**CKL2 (Casein kinase 1-like protein 2) in Arabidopsis thaliana**

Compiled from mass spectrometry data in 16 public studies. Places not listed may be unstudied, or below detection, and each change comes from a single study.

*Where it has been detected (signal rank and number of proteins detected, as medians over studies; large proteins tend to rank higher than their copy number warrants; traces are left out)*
- seed — rank 1900 of 7800 (1 study)
- whole plant — rank 2200 of 5300 (2 studies, 1900 to 2600)
- leaf — rank 2200 of 4300 (1 study)
- root — rank 2700 of 5700 (4 studies, 2300 to 4200)
- seedling — rank 3500 of 5500 (4 studies, 2700 to 4100)

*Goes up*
- pNHP2 line vs wild type [leaves of 28-day-old Arabidopsis thaliana plants]: quantified only in pNHP2 (n=3)

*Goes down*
- nitrogen starvation vs control with nitrogen, in atg5 knockout [Arabidopsis thaliana plants]: 18x (n=4)
- nitrogen starvation vs control with nitrogen, in atg7 knockout [Arabidopsis thaliana plants]: 2.7x (n=4)
- nitrogen starvation vs control with nitrogen, in atg8 nine-gene mutant [Arabidopsis thaliana plants]: 1.9x (n=4)

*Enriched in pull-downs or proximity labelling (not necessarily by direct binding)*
- ERC1-TurboID pull-down vs TurboID alone [streptavidin pull-downs of biotinylated proteins from Arabidopsis thaliana seedlings expressing TurboID]: 8x (n=3)
- NRL5-miniTurbo pull-down vs promoter-only YFP-miniTurbo, both on control plates [miniTurbo proximity-labelling pull-downs from Arabidopsis thaliana seedlings]: 3.8x (n=6)
- NRL5 P335L-miniTurbo pull-down vs promoter-only YFP-miniTurbo, both on control plates [miniTurbo proximity-labelling pull-downs from Arabidopsis thaliana seedlings]: 3.9x (n=6)

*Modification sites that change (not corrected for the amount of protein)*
- S376 phosphorylation (Q9CAI5): phosphate vs phosphate-starved [Arabidopsis thaliana suspension cell cultures]: quantified only in phosphate (n=4)
- S379 phosphorylation (Q9CAI5): phosphate vs phosphate-starved [Arabidopsis thaliana suspension cell cultures]: quantified only in phosphate (n=4)